## ydaE – Probable D-lyxose ketol-isomerase, Bacillus subtilis [P96578]

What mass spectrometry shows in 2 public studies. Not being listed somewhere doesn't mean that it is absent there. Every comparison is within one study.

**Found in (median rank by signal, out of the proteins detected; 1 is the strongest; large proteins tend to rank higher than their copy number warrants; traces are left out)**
• cultured cells — no. 1500 of 2200 (1 study)

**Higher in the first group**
• Bacillus subtilis cultures grown in LB medium at 37 °C; 15 min at 54 °C vs before heat shock, wild type: 10× (n=3)
• Bacillus subtilis cultures grown in LB medium at 37 °C; 30 min at 54 °C vs before heat shock, wild type: 12× (n=3)
• Bacillus subtilis cultures grown in LB medium at 37 °C; 60 min at 54 °C vs before heat shock, wild type: 7.6× (n=3)
• Bacillus subtilis cultures grown in LB medium at 37 °C; 30 min at 54 °C vs before heat shock, ymcA deletion: 8.9× (n=3)
• Bacillus subtilis cultures grown in LB medium at 37 °C; 60 min at 54 °C vs before heat shock, ymcA deletion: 8.9× (n=3)
• Bacillus subtilis 168 cells grown in LB; transition phase vs late exponential phase, (p)ppGpp0 mutant: 33× (n=4)
• Bacillus subtilis 168 cells grown in LB; transition phase vs late exponential phase, (p)ppGpp0 ymcA double mutant: quantified only in ppGpp0 ΔymcA transition (n=4)

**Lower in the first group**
• pellicle biofilm of Bacillus subtilis NCIB 3610; 32 h vs 8 h of biofilm growth: 6.1× (n=3)